Caenorhabditis elegans mlc-1 (Myosin regulatory light chain 1)

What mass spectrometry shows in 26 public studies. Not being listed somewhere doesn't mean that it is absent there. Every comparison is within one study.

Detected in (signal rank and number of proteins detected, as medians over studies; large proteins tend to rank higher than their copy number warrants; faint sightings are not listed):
• whole worm — rank 11 of 1400 (1 study)
• L4 larva — rank 29 of 1700 (1 study)
• adult worm — rank 32 of 1900 (1 study)
• whole organism — rank 110 of 4800 (4 studies, 19 to 620)
• whole body — rank 120 of 4700 (7 studies, 20 to 430)
• whole animal — rank 290 of 3300 (4 studies, 74 to 2400)
• young adult — rank 230 of 1100 (3 studies, 56 to 440)
• dauer larva — rank 820 of 3100 (1 study)
• larva — rank 1200 of 3300 (1 study)
• gonad — rank 1200 of 2500 (1 study)

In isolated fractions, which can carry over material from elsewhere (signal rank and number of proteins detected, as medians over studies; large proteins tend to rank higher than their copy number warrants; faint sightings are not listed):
• whole-animal lysate, soluble fraction — rank 630 of 4000 (1 study)

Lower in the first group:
• L3 larvae (exiting dauer) vs dauer larvae, in whole daf-2(e1370) mutant Caenorhabditis elegans larvae: 2.2× (n=3)
• day 15 vs day 1 of adulthood, wild type, in whole adult C. elegans worms: 1.7× (n=4)

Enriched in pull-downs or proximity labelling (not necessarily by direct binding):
• Sip1 pull-down vs pre-immune serum control, at 20 °C, in antiserum co-immunoprecipitations from lysate of mixed-stage Caenorhabditis elegans worms: quantified only in Sip1 20 °C (n=3)
• Hsp16.2 pull-down vs pre-immune serum control, at 20 °C, in antiserum co-immunoprecipitations from lysate of mixed-stage Caenorhabditis elegans worms: quantified only in Hsp16.2 20 °C (n=3)
• Sip1 pull-down vs pre-immune serum control, at 37 °C, in antiserum co-immunoprecipitations from lysate of mixed-stage Caenorhabditis elegans worms: quantified only in Sip1 37 °C (n=3)
• TurboID::PRG-1 pull-down vs TurboID::PIE-1 3'UTR control, in TurboID proximity-labelling pull-downs from adult Caenorhabditis elegans: 4.1× (n=3)
• UNC-45-miniTurbo proximity labelling vs UNC-45-FLAG negative control, in streptavidin pull-downs from young adult Caenorhabditis elegans with transgenes expressed in body wall muscle: 2.3× (n=5)

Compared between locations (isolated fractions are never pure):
• gonad vs intestine, tissue pooled from five worms, in Caenorhabditis elegans: 4.1× higher (n=4)